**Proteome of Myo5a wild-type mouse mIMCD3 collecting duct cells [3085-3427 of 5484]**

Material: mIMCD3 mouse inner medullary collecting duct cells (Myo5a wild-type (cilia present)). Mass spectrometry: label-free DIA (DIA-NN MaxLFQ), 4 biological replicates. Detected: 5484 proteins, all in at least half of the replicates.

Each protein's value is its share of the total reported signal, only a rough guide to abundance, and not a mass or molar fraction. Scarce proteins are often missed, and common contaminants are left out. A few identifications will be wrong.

Nfic [P70255]: 31 ppm; Gtf2e1 [Q9D0D5]: 31 ppm; Map4k5 [Q8BPM2]: 31 ppm; Exoc2 [Q9D4H1]: 31 ppm; Gtf2b [P62915]: 31 ppm; Exoc7 [O35250]: 31 ppm; Tsr1 [Q5SWD9]: 31 ppm; Ttc27 [Q8CD92]: 31 ppm; Tmem87a [Q8BXN9]: 31 ppm; Xpot [Q9CRT8]: 31 ppm; Gatb [Q99JT1]: 31 ppm; Cog3 [Q8CI04]: 31 ppm; Fech [P22315]: 31 ppm; Hsdl2 [Q2TPA8]: 31 ppm; Pgs1 [Q8BHF7]: 31 ppm.
Gopc [Q8BH60]: 31 ppm; Mrpl51 [Q9CPY1]: 31 ppm; Pnisr [A2AJT4]: 31 ppm; Ago2 [Q8CJG0]: 31 ppm; Mcat [Q8R3F5]: 31 ppm; Pdk1 [Q8BFP9]: 31 ppm; Specc1l [Q2KN98]: 31 ppm; Yif1b [Q9CX30]: 31 ppm; Stat3 [P42227]: 31 ppm; Trmt1 [Q3TX08]: 31 ppm; Taf5 [Q8C092]: 31 ppm; Smpd1 [Q04519]: 31 ppm; Dock9 [Q8BIK4]: 31 ppm; Pex39 [Q9D727]: 31 ppm; Snf8 [Q9CZ28]: 31 ppm.
Tspan9 [Q8BJU2]: 31 ppm; Brk1 [Q91VR8]: 31 ppm; Dhps [Q3TXU5]: 31 ppm; Rbsn [Q80Y56]: 31 ppm; Gnpda2 [Q9CRC9]: 31 ppm; Ccdc102a [Q3TMW1]: 31 ppm; Rab33b [O35963]: 30 ppm; Fancd2 [Q80V62]: 30 ppm; Agfg2 [Q80WC7]: 30 ppm; Csk [P41241]: 30 ppm; Pex5 [O09012]: 30 ppm; Kif14 [L0N7N1]: 30 ppm; Acot8 [P58137]: 30 ppm; Bloc1s3 [Q5U5M8]: 30 ppm; Ssh3 [Q8K330]: 30 ppm.
Epn1 [Q80VP1]: 30 ppm; Flad1 [Q8R123]: 30 ppm; Col4a2 [P08122]: 30 ppm; Trabd [Q99JY4]: 30 ppm; Adam10 [O35598]: 30 ppm; Prim2 [P33610]: 30 ppm; Prkacb [P68181]: 30 ppm; Arfgef1 [G3X9K3]: 30 ppm; Med18 [Q9CZ82]: 30 ppm; Ube2q1 [Q7TSS2]: 30 ppm, detected in 3 of 4; Snx15 [Q91WE1]: 30 ppm; Srpk2 [O54781]: 30 ppm; Spryd7 [Q3TFQ1]: 30 ppm; Ttc38 [A3KMP2]: 30 ppm; Mrpl3 [Q99N95]: 30 ppm.
Abcb1b [P06795]: 30 ppm; Zdhhc13 [Q9CWU2]: 30 ppm; Kif20b [Q80WE4]: 30 ppm; Csnk1g3 [Q8C4X2]: 30 ppm; Plaur [P35456]: 30 ppm; Lamtor3 [O88653]: 30 ppm; Pak4 [Q8BTW9]: 30 ppm; Akr7a2 [Q8CG76]: 30 ppm; Ppil2 [Q9D787]: 30 ppm; Atn1 [O35126]: 30 ppm; Scarb1 [Q61009]: 30 ppm, detected in 3 of 4; Blmh [Q8R016]: 30 ppm; Pml [Q60953]: 30 ppm; Lgalsl [Q8VED9]: 30 ppm; Znf622 [Q91VY9]: 30 ppm.
Elp6 [Q8BK75]: 30 ppm; Ccdc134 [Q8C7V8]: 30 ppm; Dym [Q8CHY3]: 30 ppm; Ncor1 [Q60974]: 30 ppm; Nek9 [Q8K1R7]: 30 ppm; Rtkn [Q8C6B2]: 30 ppm; Gtf3c1 [Q8K284]: 30 ppm; Col4a4 [Q9QZR9]: 30 ppm; Ddx10 [Q80Y44]: 30 ppm; Prp4k [Q61136]: 30 ppm; Naa30 [Q8CES0]: 30 ppm; Abcb7 [Q61102]: 30 ppm; Tkfc [Q8VC30]: 30 ppm; Tor1b [Q9ER41]: 30 ppm; Golga7 [Q91W53]: 30 ppm.
Fam98b [Q80VD1]: 30 ppm; Trip12 [G5E870]: 30 ppm; Cemip2 [Q5FWI3]: 30 ppm; Cert1 [Q9EQG9]: 30 ppm; Mlh1 [Q9JK91]: 30 ppm; Qrich1 [Q3UA37]: 30 ppm; Epb41 [P48193]: 30 ppm; Bcat1 [P24288]: 30 ppm; Pgpep1 [Q9ESW8]: 30 ppm; Chuk [Q60680]: 30 ppm; Vps28 [Q9D1C8]: 29 ppm; Hirip3 [Q8BLH7]: 29 ppm; Pacs1 [Q8K212]: 29 ppm; Ttc9c [Q810A3]: 29 ppm; Oxnad1 [Q8VE38]: 29 ppm.
Guk1 [Q64520]: 29 ppm; Scaf4 [Q7TSH6]: 29 ppm; Nudt9 [Q8BVU5]: 29 ppm; Slu7 [Q8BHJ9]: 29 ppm; Pigt [Q8BXQ2]: 29 ppm; Sorcs2 [Q9EPR5]: 29 ppm; Dcaf5 [Q80T85]: 29 ppm; Phc1 [Q64028]: 29 ppm; Gpd1 [P13707]: 29 ppm; Cmas [Q99KK2]: 29 ppm; Ermp1 [Q3UVK0]: 29 ppm; Fah [P35505]: 29 ppm; Anapc2 [Q8BZQ7]: 29 ppm; Il6st [Q00560]: 29 ppm; Paxbp1 [P58501]: 29 ppm.
Wdfy3 [Q6VNB8]: 29 ppm; Zwilch [Q8R060]: 29 ppm; Isoc2a [P85094]: 29 ppm; Acy1 [Q99JW2]: 29 ppm; Med1 [Q925J9]: 29 ppm; Rcc1l [Q9CYF5]: 29 ppm; Mpi [Q924M7]: 29 ppm; Junb [P09450]: 29 ppm; Agk [Q9ESW4]: 29 ppm; Bccip [Q9CWI3]: 29 ppm; Wwc2 [Q6NXJ0]: 29 ppm; Atp5mj [P56379]: 29 ppm; Med14 [A2ABV5]: 29 ppm; Eml4 [Q3UMY5]: 29 ppm; Tst [P52196]: 29 ppm.
Glmn [Q8BZM1]: 29 ppm; Naaa [Q9D7V9]: 29 ppm; Klc4 [Q9DBS5]: 29 ppm; Epb41l3 [Q9WV92]: 29 ppm; Tubgcp4 [Q9D4F8]: 29 ppm; Fntb [Q8K2I1]: 29 ppm; Myo6 [Q64331]: 29 ppm; Cdc26 [Q99JP4]: 29 ppm; Polr1a [O35134]: 29 ppm; Strbp [Q91WM1]: 29 ppm; Stag1 [Q9D3E6]: 29 ppm; Mavs [Q8VCF0]: 29 ppm; Lancl2 [Q9JJK2]: 29 ppm; Isy1 [Q69ZQ2]: 29 ppm; Col4a1 [P02463]: 29 ppm.
Nkap [Q9D0F4]: 29 ppm; Ptprf [A2A8L5]: 29 ppm; Sh3bp4 [Q921I6]: 29 ppm; Nr2f6 [P43136]: 29 ppm; Parn [Q8VDG3]: 29 ppm; Adprh [P54923]: 29 ppm; Rrp7a [Q9D1C9]: 29 ppm; Mettl13 [Q91YR5]: 29 ppm; Nedd1 [P33215]: 29 ppm; Plcg1 [Q62077]: 29 ppm; Pi4k2b [Q8CBQ5]: 28 ppm; Lgals9 [O08573]: 28 ppm; Dnajc17 [Q91WT4]: 28 ppm; F3 [P20352]: 28 ppm; Rbm28 [Q8CGC6]: 28 ppm.
Clcn7 [O70496]: 28 ppm; Xpo4 [Q9ESJ0]: 28 ppm; Phldb1 [Q6PDH0]: 28 ppm; Trmt5 [Q9D0C4]: 28 ppm; Stk25 [Q9Z2W1]: 28 ppm; Tssc4 [Q9JHE7]: 28 ppm; Cox7a2l [Q61387]: 28 ppm; Tmem33 [Q9CR67]: 28 ppm; Pbrm1 [Q8BSQ9]: 28 ppm; Taok1 [Q5F2E8]: 28 ppm; Nubpl [Q9CWD8]: 28 ppm; Nipbl [Q6KCD5]: 28 ppm; Fam91a1 [Q3UVG3]: 28 ppm; Ankmy2 [Q3TPE9]: 28 ppm; Tom1l2 [Q5SRX1]: 28 ppm.
Med25 [Q8VCB2]: 28 ppm; Tbl2 [Q9R099]: 28 ppm; Esf1 [Q3V1V3]: 28 ppm; Toe1 [Q9D2E2]: 28 ppm; Cir1 [Q9DA19]: 28 ppm; Lnpk [Q7TQ95]: 28 ppm; Asah2 [Q9JHE3]: 28 ppm; Araf [P04627]: 28 ppm; Ap3s1 [Q9DCR2]: 28 ppm; Afg3l2 [Q8JZQ2]: 28 ppm; Ovca2 [Q9D7E3]: 28 ppm; Hmg20a [Q9DC33]: 28 ppm; Sptlc2 [P97363]: 28 ppm; Suz12 [Q80U70]: 28 ppm; Rnaseh2a [Q9CWY8]: 28 ppm.
Nkiras2 [Q9CR56]: 28 ppm; Twf2 [Q9Z0P5]: 28 ppm; Gmpr2 [Q99L27]: 28 ppm; Rbm19 [Q8R3C6]: 28 ppm; Tfip11 [Q9ERA6]: 28 ppm; Gtf2f1 [Q3THK3]: 28 ppm; Rpp25l [Q99JH1]: 28 ppm; Gtf2e2 [Q9D902]: 28 ppm; Oard1 [Q8R5F3]: 28 ppm; Polr1g [Q76KJ5]: 28 ppm; Aftph [Q80WT5]: 28 ppm; Rbbp6 [P97868]: 28 ppm; Hells [Q60848]: 28 ppm; Zmiz1 [Q6P1E1]: 28 ppm; Ints8 [Q80V86]: 28 ppm.
Tbce [Q8CIV8]: 28 ppm; Lzic [Q8K3C3]: 28 ppm; Capn5 [O08688]: 28 ppm; Rp2 [Q9EPK2]: 28 ppm; Saal1 [Q9D2C2]: 28 ppm; Dip2b [Q3UH60]: 28 ppm; Ncaph2 [Q8BSP2]: 28 ppm; Morf4l1 [P60762]: 28 ppm; Exoc4 [O35382]: 28 ppm; Tm9sf2 [P58021]: 28 ppm; Tfb1m [Q8JZM0]: 28 ppm; Crnkl1 [P63154]: 28 ppm; Drosha [Q5HZJ0]: 28 ppm; Ifngr1 [P15261]: 28 ppm; Aldh3a2 [P47740]: 28 ppm.
Osbpl1a [Q91XL9]: 28 ppm; Hltf [Q6PCN7]: 28 ppm, detected in 3 of 4; Itsn1 [Q9Z0R4]: 28 ppm; Ostm1 [Q8BGT0]: 28 ppm; Mark2 [Q05512]: 28 ppm; Tspan6 [O70401]: 28 ppm; Bloc1s4 [Q8VED2]: 28 ppm; Tmem63a [Q91YT8]: 27 ppm; Abcg2 [Q7TMS5]: 27 ppm; Smyd5 [Q3TYX3]: 27 ppm; Hccs [P53702]: 27 ppm; Suds3 [Q8BR65]: 27 ppm; Helz2 [E9QAM5]: 27 ppm; Urb1 [Q571H0]: 27 ppm; Usp48 [Q3V0C5]: 27 ppm.
Cebpzos [Q8BTE5]: 27 ppm; Sirt5 [Q8K2C6]: 27 ppm; Calcoco1 [Q8CGU1]: 27 ppm; Riox1 [Q9JJF3]: 27 ppm; Klhl22 [Q99JN2]: 27 ppm; Ica1 [P97411]: 27 ppm, detected in 3 of 4; Rbpj [P31266]: 27 ppm; Cep43 [Q66JX5]: 27 ppm; Lsm14b [Q8CGC4]: 27 ppm; Ythdf1 [P59326]: 27 ppm; Pde12 [Q3TIU4]: 27 ppm; Nosip [Q9D6T0]: 27 ppm; Tmem102 [Q3UPR7]: 27 ppm; Eno3 [P21550]: 27 ppm; Apba3 [O88888]: 27 ppm.
Cgnl1 [Q6AW69]: 27 ppm; Os9 [Q8K2C7]: 27 ppm; Slc6a6 [O35316]: 27 ppm; Ranbp9 [P69566]: 27 ppm; Rab4a [P56371]: 27 ppm; Brwd1 [Q921C3]: 27 ppm; Uncharacterized protein C1orf198 homolog (Q8C3W1): 27 ppm; Lrrfip2 [Q91WK0]: 27 ppm; Pawr [Q925B0]: 27 ppm; Prrc2b [Q7TPM1]: 27 ppm; Tmem63b [Q3TWI9]: 27 ppm; Adgrg6 [Q6F3F9]: 27 ppm; Fermt2 [Q8CIB5]: 27 ppm; Anln [Q8K298]: 27 ppm; Mief1 [Q8BGV8]: 27 ppm.
Chek2 [Q9Z265]: 27 ppm; Prpf39 [Q8K2Z2]: 27 ppm; Egln1 [Q91YE3]: 27 ppm; Wwtr1 [Q9EPK5]: 27 ppm; Man1b1 [A2AJ15]: 27 ppm; Prorsd1 [Q9D820]: 27 ppm; Trappc13 [Q3TIR1]: 27 ppm; Wdr81 [Q5ND34]: 27 ppm; Chd1 [P40201]: 27 ppm; Fyco1 [Q8VDC1]: 27 ppm; Parp2 [O88554]: 27 ppm; Kdm2a [P59997]: 27 ppm; Abraxas2 [Q3TCJ1]: 27 ppm; Cul4a [Q3TCH7]: 27 ppm; Dnajc2 [P54103]: 27 ppm.
Stat6 [P52633]: 27 ppm; Csnk1g1 [Q8BTH8]: 27 ppm; Haus7 [Q8BKT8]: 27 ppm; Washc4 [Q3UMB9]: 27 ppm; Creld1 [Q91XD7]: 27 ppm; Birc6 [O88738]: 27 ppm; Mis12 [Q9CY25]: 27 ppm; Gnl3l [Q6PGG6]: 27 ppm; Tmem9 [Q9CR23]: 27 ppm; Acap2 [Q6ZQK5]: 27 ppm; Slc25a22 [Q9D6M3]: 27 ppm; Vps4a [Q8VEJ9]: 27 ppm; Smarcad1 [Q04692]: 27 ppm; Bub1b [Q9Z1S0]: 27 ppm; Mrpl40 [Q9Z2Q5]: 27 ppm.
Rad18 [Q9QXK2]: 26 ppm; Fis1 [Q9CQ92]: 26 ppm; Micos13 [Q8R404]: 26 ppm; Coa7 [Q921H9]: 26 ppm; Mrpl28 [Q9D1B9]: 26 ppm; Gnl2 [Q99LH1]: 26 ppm; Nelfcd [Q922L6]: 26 ppm; Necap2 [Q9D1J1]: 26 ppm; Synj1 [Q8CHC4]: 26 ppm; Hsdl1 [Q8BTX9]: 26 ppm; Elmo2 [Q8BHL5]: 26 ppm; Snx18 [Q91ZR2]: 26 ppm; Bloc1s5 [Q8R015]: 26 ppm; Mrm3 [Q5ND52]: 26 ppm; Bacc1 [Q9DCT6]: 26 ppm.
Tbk1 [Q9WUN2]: 26 ppm; Rabep1 [O35551]: 26 ppm; Rbfox2 [Q8BP71]: 26 ppm; Glt8d1 [Q6NSU3]: 26 ppm; Tipin [Q91WA1]: 26 ppm; Igsf8 [Q8R366]: 26 ppm; Galns [Q571E4]: 26 ppm; Nmt2 [O70311]: 26 ppm; Ccdc51 [Q3URS9]: 26 ppm; Ankzf1 [Q80UU1]: 26 ppm; Tmed1 [Q3V009]: 26 ppm; Mia2 [Q91ZV0]: 26 ppm; Fhip2a [Q8CDM8]: 26 ppm; Cwf19l2 [Q8BG79]: 26 ppm; Tnrc6a [Q3UHK8]: 26 ppm.
Cadm4 [Q8R464]: 26 ppm; Tdrd3 [Q91W18]: 26 ppm; Nmnat3 [Q99JR6]: 26 ppm; Mphosph10 [Q810V0]: 26 ppm; Grpel2 [O88396]: 26 ppm; Smn1 [P97801]: 26 ppm; Dtd2 [Q8BHA3]: 26 ppm; Itga2 [Q62469]: 26 ppm; Uhrf1 [Q8VDF2]: 26 ppm; Pan3 [Q640Q5]: 26 ppm; Pitpna [P53810]: 26 ppm; Cmtm4 [Q8CJ61]: 26 ppm; Ikbkb [O88351]: 26 ppm.